== 40S ribosomal protein S4 (CNAG_00640) in Cryptococcus neoformans [J9VF99] ==

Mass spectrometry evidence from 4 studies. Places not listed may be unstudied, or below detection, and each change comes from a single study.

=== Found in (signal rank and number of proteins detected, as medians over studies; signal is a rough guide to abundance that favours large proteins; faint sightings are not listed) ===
cultured cells [rank 32 of 2700 (3 studies, 26 to 66)]

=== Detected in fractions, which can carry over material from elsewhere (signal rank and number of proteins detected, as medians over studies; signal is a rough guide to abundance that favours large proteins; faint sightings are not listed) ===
cultured cells, cytoplasm [rank 48 of 820 (1 study)]

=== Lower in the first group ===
DMEM at 37°C and 5% CO2 vs YPD at 30°C, wild type [Cryptococcus neoformans KN99 cells]: 2.1-fold (n=4)
hypervirulent isolate UgCl422 vs reference strain KN99α [Cryptococcus neoformans serotype A strains cultured in YPD broth]: 2.1-fold (n=4)